== MET13 – Methylenetetrahydrofolate reductase 2 in Saccharomyces cerevisiae ==

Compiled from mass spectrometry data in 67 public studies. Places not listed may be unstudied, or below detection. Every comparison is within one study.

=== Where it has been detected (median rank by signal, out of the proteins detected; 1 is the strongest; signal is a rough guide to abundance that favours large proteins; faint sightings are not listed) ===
* cultured cells  rank 1000 of 3300 (60 studies, middle half 700 to 1200)
* colonies  rank 1500 of 2500 (1 study)
* meiotic cells  rank 1600 of 2600 (1 study)

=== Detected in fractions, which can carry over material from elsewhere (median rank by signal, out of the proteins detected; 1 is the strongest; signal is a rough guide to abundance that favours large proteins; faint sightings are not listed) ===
* cultured cells, cytosol  rank 600 of 2600 (1 study)
* cultured cells, chromatin  rank 1100 of 4600 (1 study)

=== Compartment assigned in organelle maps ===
* cytosol  yeast cells

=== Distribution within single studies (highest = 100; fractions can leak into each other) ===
* fractions of cultured cells: whole 100, crude membranes 13, carbonate-washed membranes 9, ER membranes, Rtn1 immunoisolation 2
* fractions of cultured cells: cytosol 100, 1,000 g pellet 23, 3,000 g pellet 23, 12,000 g pellet 21, down to 78,000 g pellet 2

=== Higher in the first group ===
* Saccharomyces cerevisiae cells; UPF3 deletion vs wild type: 1.7-fold (n=4)
* Saccharomyces cerevisiae BY4741 cells; 2 h glycerol at 37°C vs glucose, wild type: 1.7-fold (n=4)
* clarified lysate of Saccharomyces cerevisiae BY4742 cells from log-phase culture; desiccated and rehydrated soluble fraction vs total lysate: 1.5-fold (n=3)

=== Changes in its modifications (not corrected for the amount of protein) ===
* S363 phosphorylation (P53128): Saccharomyces cerevisiae wild-type cells grown in synthetic dextrose complete medium; nitrogen starvation vs exponential growth, wild type: 2.5-fold higher (n=6)